== CUB and sushi domain-containing protein 1 (CSMD1), Homo sapiens [Q96PZ7] ==

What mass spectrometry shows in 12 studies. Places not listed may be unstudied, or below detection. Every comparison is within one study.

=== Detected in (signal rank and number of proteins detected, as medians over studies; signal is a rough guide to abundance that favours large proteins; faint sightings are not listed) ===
• epidermis: no. 1400 of 2600 (1 study)
• prefrontal cortex: no. 2800 of 8500 (1 study)
• iPSC-derived neural cells: no. 4400 of 8300 (1 study)
• white matter: no. 4000 of 6900 (1 study)
• cerebral organoids: no. 3800 of 6100 (1 study)
• cortical organoids: no. 3900 of 6100 (1 study)

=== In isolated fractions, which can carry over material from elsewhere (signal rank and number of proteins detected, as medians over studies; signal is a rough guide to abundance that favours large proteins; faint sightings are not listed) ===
• angular gyrus, sarkosyl-insoluble fraction: no. 1500 of 7500 (1 study)

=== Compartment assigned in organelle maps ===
• plasma membrane: iNeurons

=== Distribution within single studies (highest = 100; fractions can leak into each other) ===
• K562 cells 100, MOLM-16 cells 39, NOMO-1 cells 28

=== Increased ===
• riboflavin-deficient vs 1 µM riboflavin medium, 96 h [human A375 melanoma cells]: quantified only in deficient 96 h (n=5)
• ancestral SARS-CoV-2 (3 days) vs UV-inactivated ancestral virus [human Calu-3 lung adenocarcinoma cells]: 1.5x (n=3)
• cortical organoids (IDMA medium) vs undifferentiated iPSCs [10-week cortical organoids differentiated from human induced pluripotent stem cells vs human induced pluripotent stem cells (UCLiOO017-A-1 line)]: quantified only in IDMA organoid (n=3)
• day 1 vs day 0 of neuronal differentiation [H9 human embryonic stem cells differentiating into induced neurons by NGN2 induction]: 2x (n=2)
• day 2 vs day 0 of neuronal differentiation [H9 human embryonic stem cells differentiating into induced neurons by NGN2 induction]: 2x (n=2)
• day 4 vs day 0 of neuronal differentiation [H9 human embryonic stem cells differentiating into induced neurons by NGN2 induction]: 2.1x (n=2)
• day 6 vs day 0 of neuronal differentiation [H9 human embryonic stem cells differentiating into induced neurons by NGN2 induction]: 4x (n=2); this study has 3 more such comparisons